Title: Homo sapiens CARTPT (Cocaine- and amphetamine-regulated transcript protein)

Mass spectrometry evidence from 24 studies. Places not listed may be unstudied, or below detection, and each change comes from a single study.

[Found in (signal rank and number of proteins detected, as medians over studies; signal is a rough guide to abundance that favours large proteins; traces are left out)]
paraganglioma  no. 120 of 3500 (1 study)
adrenal medulla  no. 170 of 2400 (1 study)
cerebrospinal fluid  no. 350 of 920 (11 studies, middle half 210 to 390)
aqueous humor  no. 390 of 780 (3 studies, 360 to 530)
vitreous humor  no. 390 of 650 (2 studies, 310 to 460)
adrenal gland  no. 1500 of 6300 (1 study)
infrarenal aorta  no. 1300 of 2300 (1 study)
motor cortex  no. 1700 of 3000 (1 study)
sperm  no. 2700 of 6800 (2 studies, 1200 to 4200)

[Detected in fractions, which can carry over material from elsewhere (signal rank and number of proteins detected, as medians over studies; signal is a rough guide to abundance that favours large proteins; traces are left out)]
NB-19 cells, culture medium  no. 26 of 750 (1 study)
Kelly cells, culture medium  no. 49 of 690 (1 study)
neuroblastoma xenograft, plasma membrane  no. 870 of 4500 (1 study)

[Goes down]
aneurysm tissue without thrombus vs control aorta, in infrarenal abdominal aorta tissue from human adults: 11× (n=5)
BCH-HSP-C01 vs DMSO vehicle, in AP4B1 knockout cells, in retinoic acid-differentiated human SH-SY5Y neuroblastoma cells: quantified only in KO DMSO (n=6)

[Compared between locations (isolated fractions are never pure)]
extracellular vesicles vs input CSF, in Homo sapiens cerebrospinal fluid: quantified only in input CSF (n=2, technical repeats)